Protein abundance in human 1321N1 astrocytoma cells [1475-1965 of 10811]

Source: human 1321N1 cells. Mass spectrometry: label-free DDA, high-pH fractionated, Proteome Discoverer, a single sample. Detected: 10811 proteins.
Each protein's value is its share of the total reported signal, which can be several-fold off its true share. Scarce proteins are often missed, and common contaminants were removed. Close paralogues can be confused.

SPTLC1, Serine palmitoyltransferase 1: 120 ppm
BCAR1, Breast cancer anti-estrogen resistance protein 1: 120 ppm
MIA3, Transport and Golgi organization protein 1 homolog: 120 ppm
TNKS1BP1, 182 kDa tankyrase-1-binding protein: 120 ppm
DIMT1, Dimethyladenosine transferase: 120 ppm
DDX20, Probable ATP-dependent RNA helicase DDX20: 120 ppm
SNX6, Sorting nexin-6: 120 ppm
SNW1, SNW domain-containing protein 1: 120 ppm
AAAS, Aladin: 120 ppm
TRIP13, Pachytene checkpoint protein 2 homolog: 120 ppm
OVCA2, Esterase OVCA2: 120 ppm
PHF3, PHD finger protein 3: 120 ppm
POLDIP3, Polymerase delta-interacting protein 3: 120 ppm
RFC3, Replication factor C subunit 3: 120 ppm
DOCK7, Dedicator of cytokinesis protein 7: 120 ppm
ALDH1A1, Aldehyde dehydrogenase 1A1: 120 ppm
ITPR3, Inositol 1,4,5-trisphosphate-gated calcium channel ITPR3: 120 ppm
TBCE, Tubulin-specific chaperone E: 120 ppm
SPR, Sepiapterin reductase: 120 ppm
RHOC, Rho-related GTP-binding protein RhoC: 120 ppm
PPME1, Protein phosphatase methylesterase 1: 120 ppm
ANXA4, Annexin A4: 120 ppm
ATG7, Ubiquitin-like modifier-activating enzyme ATG7: 120 ppm
PANK4, 4'-phosphopantetheine phosphatase: 120 ppm
KLC2, Kinesin light chain 2: 110 ppm
PDS5B, Sister chromatid cohesion protein PDS5 homolog B: 110 ppm
SPART, Spartin: 110 ppm
RAD50, DNA repair protein RAD50: 110 ppm
TMED7, Transmembrane emp24 domain-containing protein 7: 110 ppm
CCDC88A, Girdin: 110 ppm
DDX52, Probable ATP-dependent RNA helicase DDX52: 110 ppm
HMGB3, High mobility group protein B3: 110 ppm
PTK2, Focal adhesion kinase 1: 110 ppm
MTHFD1L, Monofunctional C1-tetrahydrofolate synthase, mitochondrial: 110 ppm
CD2BP2, CD2 antigen cytoplasmic tail-binding protein 2: 110 ppm
CAPN1, Calpain-1 catalytic subunit: 110 ppm
RTF1, RNA polymerase-associated protein RTF1 homolog: 110 ppm
CHLSN, Protein cholesin: 110 ppm
MMS19, MMS19 nucleotide excision repair protein homolog: 110 ppm
UNC45A, Protein unc-45 homolog A: 110 ppm
SLC25A13, Electrogenic aspartate/glutamate antiporter SLC25A13, mitochondrial: 110 ppm
SIN3A, Paired amphipathic helix protein Sin3a: 110 ppm
CIP2A, Protein CIP2A: 110 ppm
TOMM40, Mitochondrial import receptor subunit TOM40 homolog: 110 ppm
RPS27, Small ribosomal subunit protein eS27: 110 ppm
STXBP3, Syntaxin-binding protein 3: 110 ppm
MT-CO2, Cytochrome c oxidase subunit 2: 110 ppm
PYCR1, Pyrroline-5-carboxylate reductase 1, mitochondrial: 110 ppm
GYG1, Glycogenin-1: 110 ppm
NUP107, Nuclear pore complex protein Nup107: 110 ppm
EPS15L1, Epidermal growth factor receptor substrate 15-like 1: 110 ppm
ENAH, Protein enabled homolog: 110 ppm
CLPB, Mitochondrial disaggregase: 110 ppm
GATAD2A, Transcriptional repressor p66-alpha: 110 ppm
DFFA, DNA fragmentation factor subunit alpha: 110 ppm
OGA, Protein O-GlcNAcase: 110 ppm
MAP2K3, Dual specificity mitogen-activated protein kinase kinase 3: 110 ppm
WIZ, Protein Wiz: 110 ppm
MYO9B, Unconventional myosin-IXb: 110 ppm
USP19, Ubiquitin carboxyl-terminal hydrolase 19: 110 ppm
ADD2, Beta-adducin: 110 ppm
CPSF2, Cleavage and polyadenylation specificity factor subunit 2: 110 ppm
ITPRID2, Protein ITPRID2: 110 ppm
UTP18, U3 small nucleolar RNA-associated protein 18 homolog: 110 ppm
LIMD1, LIM domain-containing protein 1: 110 ppm
MPST, 3-mercaptopyruvate sulfurtransferase: 110 ppm
DCAF1, DDB1- and CUL4-associated factor 1: 110 ppm
UTP4, U3 small nucleolar RNA-associated protein 4 homolog: 110 ppm
POLR1C, DNA-directed RNA polymerases I and III subunit RPAC1: 110 ppm
RAD21, Double-strand-break repair protein rad21 homolog: 110 ppm
PPAT, Amidophosphoribosyltransferase: 110 ppm
ARF6, ADP-ribosylation factor 6: 110 ppm
HIRA, Protein HIRA: 110 ppm
NUP188, Nucleoporin NUP188: 110 ppm
UFD1, Ubiquitin recognition factor in ER-associated degradation protein 1: 110 ppm
MOV10, Helicase MOV-10: 110 ppm
MPRIP, Myosin phosphatase Rho-interacting protein: 110 ppm
PYCR2, Pyrroline-5-carboxylate reductase 2: 110 ppm
NUP37, Nucleoporin Nup37: 110 ppm
AXL, Tyrosine-protein kinase receptor UFO: 110 ppm
MAN2B1, Lysosomal alpha-mannosidase: 110 ppm
SLC19A1, Reduced folate transporter: 110 ppm
ESF1, ESF1 homolog: 110 ppm
ATL3, Atlastin-3: 110 ppm
TUBG1, Tubulin gamma-1 chain: 110 ppm
PRP4K, Serine/threonine-protein kinase PRP4 homolog: 110 ppm
SEPTIN11, Septin-11: 110 ppm
PPP1R7, Protein phosphatase 1 regulatory subunit 7: 110 ppm
WDR43, WD repeat-containing protein 43: 110 ppm
MORC2, ATPase MORC2: 110 ppm
APPL1, DCC-interacting protein 13-alpha: 110 ppm
NUP62, Nuclear pore glycoprotein p62: 110 ppm
WDR18, WD repeat-containing protein 18: 110 ppm
RFC5, Replication factor C subunit 5: 110 ppm
PPP6R3, Serine/threonine-protein phosphatase 6 regulatory subunit 3: 110 ppm
CELF1, CUGBP Elav-like family member 1: 110 ppm
RAD23A, UV excision repair protein RAD23 homolog A: 110 ppm
METAP1, Methionine aminopeptidase 1: 110 ppm
ILK, Scaffold protein ILK: 110 ppm
POLA2, DNA polymerase alpha subunit B: 110 ppm
HBS1L, HBS1-like protein: 110 ppm
TWF1, Twinfilin-1: 110 ppm
AKAP8, A-kinase anchor protein 8: 110 ppm
EHBP1, EH domain-binding protein 1: 110 ppm
ESD, S-formylglutathione hydrolase: 110 ppm
WDR5, WD repeat-containing protein 5: 110 ppm
NUCB2, Nucleobindin-2: 110 ppm
RRP7A, Ribosomal RNA-processing protein 7 homolog A: 110 ppm
GMPPB, Mannose-1-phosphate guanylyltransferase catalytic subunit beta: 110 ppm
RHEB, GTP-binding protein Rheb: 110 ppm
EIF4G3, Eukaryotic translation initiation factor 4 gamma 3: 110 ppm
WDR55, WD repeat-containing protein 55: 110 ppm
TBC1D15, TBC1 domain family member 15: 110 ppm
NCOR2, Nuclear receptor corepressor 2: 110 ppm
TBL1XR1, F-box-like/WD repeat-containing protein TBL1XR1: 110 ppm
ARHGEF28, Rho guanine nucleotide exchange factor 28: 110 ppm
MLEC, Malectin: 110 ppm
GRB2, Growth factor receptor-bound protein 2: 110 ppm
STUB1, E3 ubiquitin-protein ligase CHIP: 110 ppm
NEMF, Ribosome quality control complex subunit NEMF: 110 ppm
CCNA2, Cyclin-A2: 110 ppm
NUCB1, Nucleobindin-1: 110 ppm
PPIH, Peptidyl-prolyl cis-trans isomerase H: 110 ppm
DDX56, Probable ATP-dependent RNA helicase DDX56: 110 ppm
FASTKD2, FAST kinase domain-containing protein 2, mitochondrial: 110 ppm
IL18, Interleukin-18: 110 ppm
HAUS6, HAUS augmin-like complex subunit 6: 110 ppm
CDC73, Parafibromin: 110 ppm
YLPM1, YLP motif-containing protein 1: 110 ppm
ROCK1, Rho-associated protein kinase 1: 110 ppm
PPP4R1, Serine/threonine-protein phosphatase 4 regulatory subunit 1: 110 ppm
LRBA, Lipopolysaccharide-responsive and beige-like anchor protein: 110 ppm
ARFGEF2, Brefeldin A-inhibited guanine nucleotide-exchange protein 2: 110 ppm
TUBGCP3, Gamma-tubulin complex component 3: 110 ppm
IGBP1, Immunoglobulin-binding protein 1: 110 ppm
SPCS2, Signal peptidase complex subunit 2: 110 ppm
RPP30, Ribonuclease P protein subunit p30: 110 ppm
GTF3C5, General transcription factor 3C polypeptide 5: 110 ppm
NAPG, Gamma-soluble NSF attachment protein: 110 ppm
FKBP5, Peptidyl-prolyl cis-trans isomerase FKBP5: 110 ppm
FHL1, Four and a half LIM domains protein 1: 110 ppm
GNE, Bifunctional UDP-N-acetylglucosamine 2-epimerase/N-acetylmannosamine kinase: 110 ppm
SSBP1, Single-stranded DNA-binding protein, mitochondrial: 110 ppm
PMVK, Phosphomevalonate kinase: 100 ppm
MTHFD2, Bifunctional methylenetetrahydrofolate dehydrogenase/cyclohydrolase, mitochondrial: 100 ppm
CSTF1, Cleavage stimulation factor subunit 1: 100 ppm
CCNT1, Cyclin-T1: 100 ppm
CPSF3, Cleavage and polyadenylation specificity factor subunit 3: 100 ppm
UFL1, E3 UFM1-protein ligase 1: 100 ppm
NUP43, Nucleoporin Nup43: 100 ppm
PDCD6, Programmed cell death protein 6: 100 ppm
EIF2B3, Translation initiation factor eIF2B subunit gamma: 100 ppm
TPM1, Tropomyosin alpha-1 chain: 100 ppm
TOP2B, DNA topoisomerase 2-beta: 100 ppm
PC, Pyruvate carboxylase, mitochondrial: 100 ppm
RPS6KA1, Ribosomal protein S6 kinase alpha-1: 100 ppm
NDRG1, Protein NDRG1: 100 ppm
NUP35, Nucleoporin NUP35: 100 ppm
FAF1, FAS-associated factor 1: 100 ppm
HDAC1, Histone deacetylase 1: 100 ppm
PDXK, Pyridoxal kinase: 100 ppm
OCIAD1, OCIA domain-containing protein 1: 100 ppm
PTCD3, Small ribosomal subunit protein mS39: 100 ppm
PWP2, Periodic tryptophan protein 2 homolog: 100 ppm
RABL2B, Rab-like protein 2B: 100 ppm
TK1, Thymidine kinase, cytosolic: 100 ppm
TBC1D17, TBC1 domain family member 17: 100 ppm
PARP4, Protein mono-ADP-ribosyltransferase PARP4: 100 ppm
RAB13, Ras-related protein Rab-13: 100 ppm
ZC3H14, Zinc finger CCCH domain-containing protein 14: 100 ppm
TACC1, Transforming acidic coiled-coil-containing protein 1: 100 ppm
DNM2, Dynamin-2: 100 ppm
ZRANB2, Zinc finger Ran-binding domain-containing protein 2: 100 ppm
UBE2S, Ubiquitin-conjugating enzyme E2 S: 100 ppm
NOP53, Ribosome biogenesis protein NOP53: 100 ppm
DECR1, 2,4-dienoyl-CoA reductase [(3E)-enoyl-CoA-producing], mitochondrial: 100 ppm
TRIM56, E3 ubiquitin-protein ligase TRIM56: 100 ppm
ILVBL, 2-hydroxyacyl-CoA lyase 2: 100 ppm
REEP5, Receptor expression-enhancing protein 5: 100 ppm
TSG101, Tumor susceptibility gene 101 protein: 100 ppm
HCCS, Holocytochrome c-type synthase: 100 ppm
ACAD9, Complex I assembly factor ACAD9, mitochondrial: 100 ppm
LRWD1, Leucine-rich repeat and WD repeat-containing protein 1: 100 ppm
CYFIP1, Cytoplasmic FMR1-interacting protein 1: 100 ppm
DCAF13, DDB1- and CUL4-associated factor 13: 100 ppm
UBE2K, Ubiquitin-conjugating enzyme E2 K: 100 ppm
HADH, Hydroxyacyl-coenzyme A dehydrogenase, mitochondrial: 100 ppm
SLC29A1, Equilibrative nucleoside transporter 1: 100 ppm
FYCO1, FYVE and coiled-coil domain-containing protein 1: 100 ppm
ARHGAP35, Rho GTPase-activating protein 35: 100 ppm
DNAJB11, DnaJ homolog subfamily B member 11: 100 ppm
FAM162A, Protein FAM162A: 100 ppm
RPRD1B, Regulation of nuclear pre-mRNA domain-containing protein 1B: 100 ppm
RUFY1, RUN and FYVE domain-containing protein 1: 100 ppm
USP39, Ubiquitin carboxyl-terminal hydrolase 39: 100 ppm
AAMP, Angio-associated migratory cell protein: 100 ppm
SUN2, SUN domain-containing protein 2: 100 ppm
KNTC1, Kinetochore-associated protein 1: 100 ppm
GRIPAP1, GRIP1-associated protein 1: 100 ppm
TIMM50, Mitochondrial import inner membrane translocase subunit TIM50: 100 ppm
TXNL1, Thioredoxin-like protein 1: 100 ppm
VPS13C, Intermembrane lipid transfer protein VPS13C: 99 ppm
CAP2, Adenylyl cyclase-associated protein 2: 99 ppm
AP1M1, AP-1 complex subunit mu-1: 99 ppm
SMARCD2, SWI/SNF-related matrix-associated actin-dependent regulator of chromatin subfamily D member 2: 99 ppm
GAR1, H/ACA ribonucleoprotein complex subunit 1: 99 ppm
URB1, Nucleolar pre-ribosomal-associated protein 1: 99 ppm
GAK, Cyclin-G-associated kinase: 99 ppm
OSBPL3, Oxysterol-binding protein-related protein 3: 99 ppm
GALNT2, Polypeptide N-acetylgalactosaminyltransferase 2: 99 ppm
HOOK3, Protein Hook homolog 3: 99 ppm
BTF3L4, Transcription factor BTF3 homolog 4: 99 ppm
TSFM, Elongation factor Ts, mitochondrial: 99 ppm
ARL3, ADP-ribosylation factor-like protein 3: 99 ppm
SEL1L, Protein sel-1 homolog 1: 99 ppm
FIP1L1, Pre-mRNA 3'-end-processing factor FIP1: 98 ppm
SUN1, SUN domain-containing protein 1: 98 ppm
MTPN, Myotrophin: 98 ppm
TNPO3, Transportin-3: 98 ppm
UBE2Z, Ubiquitin-conjugating enzyme E2 Z: 98 ppm
PRKRA, Interferon-inducible double-stranded RNA-dependent protein kinase activator A: 98 ppm
ILKAP, Integrin-linked kinase-associated serine/threonine phosphatase 2C: 98 ppm
DBNL, Drebrin-like protein: 98 ppm
ESYT2, Extended synaptotagmin-2: 98 ppm
DIS3L2, DIS3-like exonuclease 2: 98 ppm
SLC25A6, ADP/ATP translocase 3: 98 ppm
RAI14, Ankycorbin: 98 ppm
DR1, Protein Dr1: 98 ppm
MALT1, Mucosa-associated lymphoid tissue lymphoma translocation protein 1: 98 ppm
SVIL, Supervillin: 98 ppm
SLIRP, SRA stem-loop-interacting RNA-binding protein, mitochondrial: 98 ppm
TPRKB, EKC/KEOPS complex subunit TPRKB: 98 ppm
NIT2, Omega-amidase NIT2: 98 ppm
GGCX, Vitamin K-dependent gamma-carboxylase: 98 ppm
LYAR, Cell growth-regulating nucleolar protein: 98 ppm
AATF, Protein AATF: 97 ppm
ADK, Adenosine kinase: 97 ppm
PUM1, Pumilio homolog 1: 97 ppm
SLC25A11, Mitochondrial 2-oxoglutarate/malate carrier protein: 97 ppm
SNX3, Sorting nexin-3: 97 ppm
QKI, KH domain-containing RNA-binding protein QKI: 97 ppm
PYCR3, Pyrroline-5-carboxylate reductase 3: 97 ppm
CHMP2A, Charged multivesicular body protein 2a: 97 ppm
SDCBP, Syntenin-1: 97 ppm
ZNFX1, NFX1-type zinc finger-containing protein 1: 97 ppm
CRK, Adapter molecule crk: 96 ppm
SSR4, Translocon-associated protein subunit delta: 96 ppm
NDUFV1, NADH dehydrogenase [ubiquinone] flavoprotein 1, mitochondrial: 96 ppm
BCAR3, Breast cancer anti-estrogen resistance protein 3: 96 ppm
NLN, Neurolysin, mitochondrial: 96 ppm
S100A16, Protein S100-A16: 96 ppm
HIP1R, Huntingtin-interacting protein 1-related protein: 96 ppm
FXR2, RNA-binding protein FXR2: 96 ppm
SDHB, Succinate dehydrogenase [ubiquinone] iron-sulfur subunit, mitochondrial: 96 ppm
TSNAX, Translin-associated protein X: 96 ppm
RPRD2, Regulation of nuclear pre-mRNA domain-containing protein 2: 96 ppm
RANBP3, Ran-binding protein 3: 96 ppm
ANAPC7, Anaphase-promoting complex subunit 7: 96 ppm
GMDS, GDP-mannose 4,6 dehydratase: 96 ppm
UBE3C, Ubiquitin-protein ligase E3C: 96 ppm
SH3PXD2B, SH3 and PX domain-containing protein 2B: 95 ppm
DIDO1, Death-inducer obliterator 1: 95 ppm
LRPAP1, Alpha-2-macroglobulin receptor-associated protein: 95 ppm
ATG5, Autophagy protein 5: 95 ppm
RPLP1, Large ribosomal subunit protein P1: 95 ppm
COL1A2, Collagen alpha-2(I) chain: 95 ppm
BAZ1A, Bromodomain adjacent to zinc finger domain protein 1A: 95 ppm
ATG3, Ubiquitin-like-conjugating enzyme ATG3: 95 ppm
LRRC40, Leucine-rich repeat-containing protein 40: 95 ppm
NOSIP, Nitric oxide synthase-interacting protein: 95 ppm
CPSF7, Cleavage and polyadenylation specificity factor subunit 7: 95 ppm
RPL7L1, Ribosomal protein uL30-like: 95 ppm
CTPS2, CTP synthase 2: 95 ppm
ACADM, Medium-chain specific acyl-CoA dehydrogenase, mitochondrial: 94 ppm
RBM15, RNA-binding protein 15: 94 ppm
ALDH3A2, Aldehyde dehydrogenase family 3 member A2: 94 ppm
WDR33, pre-mRNA 3' end processing protein WDR33: 94 ppm
NOL10, Nucleolar protein 10: 94 ppm
RAB1B, Ras-related protein Rab-1B: 94 ppm
DCTN4, Dynactin subunit 4: 94 ppm
CDC27, Cell division cycle protein 27 homolog: 94 ppm
ERLIN1, Erlin-1: 94 ppm
TOR1AIP2, Torsin-1A-interacting protein 2: 94 ppm
ARHGAP18, Rho GTPase-activating protein 18: 94 ppm
ADPRS, ADP-ribosylhydrolase ARH3: 93 ppm
MMP14, Matrix metalloproteinase-14: 93 ppm
PRIM1, DNA primase small subunit: 93 ppm
NSDHL, Sterol-4-alpha-carboxylate 3-dehydrogenase, decarboxylating: 93 ppm
NOP14, Nucleolar protein 14: 93 ppm
CUL2, Cullin-2: 93 ppm
SRPRB, Signal recognition particle receptor subunit beta: 93 ppm
DDAH2, Putative hydrolase DDAH2: 93 ppm
SARS2, Serine--tRNA ligase, mitochondrial: 93 ppm
IRF2BP2, Interferon regulatory factor 2-binding protein 2: 93 ppm
ERGIC1, Endoplasmic reticulum-Golgi intermediate compartment protein 1: 93 ppm
CSTF3, Cleavage stimulation factor subunit 3: 92 ppm
XPNPEP1, Xaa-Pro aminopeptidase 1: 92 ppm
SAFB, Scaffold attachment factor B1: 92 ppm
LRP1, Prolow-density lipoprotein receptor-related protein 1: 92 ppm
PDCL3, Phosducin-like protein 3: 92 ppm
IPO9, Importin-9: 92 ppm
YTHDF3, YTH domain-containing family protein 3: 92 ppm
KRT18, Keratin, type I cytoskeletal 18: 92 ppm
RNPEP, Aminopeptidase B: 92 ppm
S100A13, Protein S100-A13: 92 ppm
MTCH2, Mitochondrial carrier homolog 2: 92 ppm
DDT, D-dopachrome decarboxylase: 92 ppm
SHCBP1, SHC SH2 domain-binding protein 1: 92 ppm
SRSF5, Serine/arginine-rich splicing factor 5: 92 ppm
MAP2K2, Dual specificity mitogen-activated protein kinase kinase 2: 92 ppm
CAMSAP1, Calmodulin-regulated spectrin-associated protein 1: 92 ppm
CCDC22, Coiled-coil domain-containing protein 22: 92 ppm
RAI1, Retinoic acid-induced protein 1: 92 ppm
GPX1, Glutathione peroxidase 1: 91 ppm
PRPF31, U4/U6 small nuclear ribonucleoprotein Prp31: 91 ppm
NCOR1, Nuclear receptor corepressor 1: 91 ppm
RNASEH2A, Ribonuclease H2 subunit A: 91 ppm
EDF1, Endothelial differentiation-related factor 1: 91 ppm
RPS6KA3, Ribosomal protein S6 kinase alpha-3: 91 ppm
MAP3K20, Mitogen-activated protein kinase kinase kinase 20: 91 ppm
RAP1B, Ras-related protein Rap-1b: 91 ppm
XRCC1, DNA repair protein XRCC1: 91 ppm
LTN1, E3 ubiquitin-protein ligase listerin: 91 ppm
ME2, NAD-dependent malic enzyme, mitochondrial: 91 ppm
DUS3L, tRNA-dihydrouridine(47) synthase [NAD(P)(+)]-like: 91 ppm
ATXN10, Ataxin-10: 91 ppm
WDR75, WD repeat-containing protein 75: 91 ppm
EIF2D, Eukaryotic translation initiation factor 2D: 90 ppm
VPS4B, Vacuolar protein sorting-associated protein 4B: 90 ppm
XPOT, Exportin-T: 90 ppm
DHX57, Putative ATP-dependent RNA helicase DHX57: 90 ppm
MFF, Mitochondrial fission factor: 90 ppm
MAP7D1, MAP7 domain-containing protein 1: 90 ppm
PFN2, Profilin-2: 90 ppm
NME2, Nucleoside diphosphate kinase B: 90 ppm
TEX10, Testis-expressed protein 10: 90 ppm
UBXN1, UBX domain-containing protein 1: 90 ppm
PBK, Lymphokine-activated killer T-cell-originated protein kinase: 89 ppm
BRCC3, Lys-63-specific deubiquitinase BRCC36: 89 ppm
SFSWAP, Splicing factor, suppressor of white-apricot homolog: 89 ppm
GTF3C4, General transcription factor 3C polypeptide 4: 89 ppm
GNG12, Guanine nucleotide-binding protein G(I)/G(S)/G(O) subunit gamma-12: 89 ppm
CTBP1, C-terminal-binding protein 1: 89 ppm
PXN, Paxillin: 89 ppm
ECHDC1, Ethylmalonyl-CoA decarboxylase: 89 ppm
DNAJA3, DnaJ homolog subfamily A member 3, mitochondrial: 89 ppm
LTV1, Protein LTV1 homolog: 89 ppm
ANKRD28, Serine/threonine-protein phosphatase 6 regulatory ankyrin repeat subunit A: 89 ppm
MRPL24, Large ribosomal subunit protein uL24m: 89 ppm
SLC25A1, Tricarboxylate transport protein, mitochondrial: 89 ppm
NFIX, Nuclear factor 1 X-type: 89 ppm
XPO7, Exportin-7: 88 ppm
PTMS, Parathymosin: 88 ppm
UBQLN1, Ubiquilin-1: 88 ppm
FN3KRP, Ketosamine-3-kinase: 88 ppm
ELP3, Elongator complex protein 3: 88 ppm
PGM2, Phosphopentomutase: 88 ppm
TUT7, Terminal uridylyltransferase 7: 88 ppm
CHTOP, Chromatin target of PRMT1 protein: 88 ppm
DHX36, ATP-dependent DNA/RNA helicase DHX36: 88 ppm
RAB11FIP5, Rab11 family-interacting protein 5: 88 ppm
RASA1, Ras GTPase-activating protein 1: 88 ppm
IRGQ, Immunity-related GTPase family Q protein: 88 ppm
HPCAL1, Hippocalcin-like protein 1: 88 ppm
MPG, DNA-3-methyladenine glycosylase: 87 ppm
ECI1, Enoyl-CoA delta isomerase 1, mitochondrial: 87 ppm
AP3D1, AP-3 complex subunit delta-1: 87 ppm
SOAT1, Sterol O-acyltransferase 1: 87 ppm
TXNDC9, Thioredoxin domain-containing protein 9: 87 ppm
HIP1, Huntingtin-interacting protein 1: 87 ppm
NAE1, NEDD8-activating enzyme E1 regulatory subunit: 87 ppm
SMARCE1, SWI/SNF-related matrix-associated actin-dependent regulator of chromatin subfamily E member 1: 87 ppm
CBX5, Chromobox protein homolog 5: 87 ppm
ZNF207, BUB3-interacting and GLEBS motif-containing protein ZNF207: 87 ppm
HERC2, E3 ubiquitin-protein ligase HERC2: 87 ppm
SNX7, Sorting nexin-7: 87 ppm
TRIO, Triple functional domain protein: 87 ppm
DNAJC2, DnaJ homolog subfamily C member 2: 87 ppm
RRP9, U3 small nucleolar RNA-interacting protein 2: 87 ppm
TMED9, Transmembrane emp24 domain-containing protein 9: 87 ppm
SEPHS1, Selenide, water dikinase 1: 87 ppm
CLASP2, CLIP-associating protein 2: 87 ppm
DNMBP, Dynamin-binding protein: 87 ppm
MAP1A, Microtubule-associated protein 1A: 87 ppm
SLC25A12, Electrogenic aspartate/glutamate antiporter SLC25A12, mitochondrial: 87 ppm
PPP4R2, Serine/threonine-protein phosphatase 4 regulatory subunit 2: 87 ppm
FAR1, Fatty acyl-CoA reductase 1: 87 ppm
VPS28, Vacuolar protein sorting-associated protein 28 homolog: 86 ppm
PRKAA1, 5'-AMP-activated protein kinase catalytic subunit alpha-1: 86 ppm
VASP, Vasodilator-stimulated phosphoprotein: 86 ppm
INTS1, Integrator complex subunit 1: 86 ppm
CLPP, ATP-dependent Clp protease proteolytic subunit, mitochondrial: 86 ppm
PTPRF, Receptor-type tyrosine-protein phosphatase F: 86 ppm
TNS1, Tensin-1: 86 ppm
RBM22, Pre-mRNA-splicing factor RBM22: 86 ppm
GMPPA, Mannose-1-phosphate guanylyltransferase regulatory subunit alpha: 86 ppm
PPP1CA, Serine/threonine-protein phosphatase PP1-alpha catalytic subunit: 86 ppm
GNAS, Guanine nucleotide-binding protein G(s) subunit alpha isoforms XLas: 86 ppm
ZCCHC8, Zinc finger CCHC domain-containing protein 8: 85 ppm
PIK3R4, Phosphoinositide 3-kinase regulatory subunit 4: 85 ppm
SUZ12, Polycomb protein SUZ12: 85 ppm
THG1L, Probable tRNA(His) guanylyltransferase: 85 ppm
P3H3, Prolyl 3-hydroxylase 3: 85 ppm
STT3A, Dolichyl-diphosphooligosaccharide--protein glycosyltransferase subunit STT3A: 85 ppm
KDM1A, Lysine-specific histone demethylase 1A: 85 ppm
MFN2, Mitofusin-2: 85 ppm
TRMT6, tRNA (adenine(58)-N(1))-methyltransferase non-catalytic subunit TRM6: 85 ppm
CAMK2D, Calcium/calmodulin-dependent protein kinase type II subunit delta: 85 ppm
S100A2, Protein S100-A2: 85 ppm
NTPCR, Cancer-related nucleoside-triphosphatase: 85 ppm
MRPL39, Large ribosomal subunit protein mL39: 85 ppm
LNPEP, Leucyl-cystinyl aminopeptidase: 85 ppm
FNBP1, Formin-binding protein 1: 85 ppm
PLPBP, Pyridoxal phosphate homeostasis protein: 85 ppm
PSMB6, Proteasome subunit beta type-6: 85 ppm
SDC4, Syndecan-4: 85 ppm
NEK7, Serine/threonine-protein kinase Nek7: 85 ppm
AASDHPPT, L-aminoadipate-semialdehyde dehydrogenase-phosphopantetheinyl transferase: 85 ppm
UTP14A, U3 small nucleolar RNA-associated protein 14 homolog A: 85 ppm
CCDC12, Coiled-coil domain-containing protein 12: 85 ppm
NLE1, Notchless protein homolog 1: 85 ppm
IMPA1, Inositol monophosphatase 1: 85 ppm
CAMSAP3, Calmodulin-regulated spectrin-associated protein 3: 85 ppm
LARP7, La-related protein 7: 85 ppm
SLTM, SAFB-like transcription modulator: 85 ppm
DCLK1, Serine/threonine-protein kinase DCLK1: 84 ppm
ERBIN, Erbin: 84 ppm
SLFN11, Schlafen family member 11: 84 ppm
SMG9, Nonsense-mediated mRNA decay factor SMG9: 84 ppm
RPAP1, RNA polymerase II-associated protein 1: 84 ppm
ACBD3, Golgi resident protein GCP60: 84 ppm
RBM27, RNA-binding protein 27: 84 ppm
UBE4A, Ubiquitin conjugation factor E4 A: 84 ppm
BPNT1, 3'(2'),5'-bisphosphate nucleotidase 1: 84 ppm
BCAT1, Branched-chain-amino-acid aminotransferase, cytosolic: 84 ppm
DERA, Deoxyribose-phosphate aldolase: 84 ppm
ACAA1, 3-ketoacyl-CoA thiolase, peroxisomal: 83 ppm
SLC2A1, Solute carrier family 2, facilitated glucose transporter member 1: 83 ppm
GTPBP1, GTP-binding protein 1: 83 ppm
ATP5PD, ATP synthase peripheral stalk subunit d, mitochondrial: 83 ppm
GTF2F2, General transcription factor IIF subunit 2: 83 ppm
BRD2, Bromodomain-containing protein 2: 83 ppm
TIAL1, Nucleolysin TIAR: 83 ppm
SEPTIN10, Septin-10: 83 ppm
GLMN, Glomulin: 83 ppm
RBBP9, Serine hydrolase RBBP9: 83 ppm
EIF2B2, Translation initiation factor eIF2B subunit beta: 83 ppm
PSMG1, Proteasome assembly chaperone 1: 82 ppm
WDR46, WD repeat-containing protein 46: 82 ppm
ARPC5, Actin-related protein 2/3 complex subunit 5: 82 ppm
AFG2A, ATPase family gene 2 protein homolog A: 82 ppm
COMT, Catechol O-methyltransferase: 82 ppm
CERS2, Ceramide synthase 2: 82 ppm
NELFB, Negative elongation factor B: 82 ppm
SKIC8, Superkiller complex protein 8: 82 ppm
NUP85, Nuclear pore complex protein Nup85: 82 ppm
SNRPA, U1 small nuclear ribonucleoprotein A: 82 ppm
VCPIP1, Deubiquitinating protein VCPIP1: 82 ppm
TBRG4, FAST kinase domain-containing protein 4: 82 ppm
STT3B, Dolichyl-diphosphooligosaccharide--protein glycosyltransferase subunit STT3B: 82 ppm
SH2D4A, SH2 domain-containing protein 4A: 82 ppm
PPP4C, Serine/threonine-protein phosphatase 4 catalytic subunit: 81 ppm
CDK4, Cyclin-dependent kinase 4: 81 ppm
SEC23B, Protein transport protein Sec23B: 81 ppm
NUTF2, Nuclear transport factor 2: 81 ppm
PPP6R1, Serine/threonine-protein phosphatase 6 regulatory subunit 1: 81 ppm
ACY1, Aminoacylase-1: 81 ppm
GCC2, GRIP and coiled-coil domain-containing protein 2: 81 ppm
SLC27A4, Long-chain fatty acid transport protein 4: 81 ppm
ATP2B4, Plasma membrane calcium-transporting ATPase 4: 81 ppm
PRRC1, Protein PRRC1: 81 ppm
MRPS9, Small ribosomal subunit protein uS9m: 81 ppm
RAB18, Ras-related protein Rab-18: 81 ppm
LRSAM1, E3 ubiquitin-protein ligase LRSAM1: 80 ppm
DNAAF5, Dynein axonemal assembly factor 5: 80 ppm
IQGAP3, Ras GTPase-activating-like protein IQGAP3: 80 ppm
BRD4, Bromodomain-containing protein 4: 80 ppm
TOE1, Target of EGR1 protein 1: 80 ppm
ARFIP1, Arfaptin-1: 80 ppm
DLGAP5, Disks large-associated protein 5: 80 ppm
ETHE1, Persulfide dioxygenase ETHE1, mitochondrial: 80 ppm
PDP1, [Pyruvate dehydrogenase [acetyl-transferring]]-phosphatase 1, mitochondrial: 80 ppm
RNF213, E3 ubiquitin-protein ligase RNF213: 80 ppm
KEAP1, Kelch-like ECH-associated protein 1: 80 ppm
TRA2B, Transformer-2 protein homolog beta: 80 ppm
PAK4, Serine/threonine-protein kinase PAK 4: 80 ppm
JMJD6, Bifunctional arginine demethylase and lysyl-hydroxylase JMJD6: 80 ppm
AHCYL1, S-adenosylhomocysteine hydrolase-like protein 1: 80 ppm
EXOC4, Exocyst complex component 4: 80 ppm
FNDC3B, Fibronectin type III domain-containing protein 3B: 80 ppm
BAG5, BAG family molecular chaperone regulator 5: 80 ppm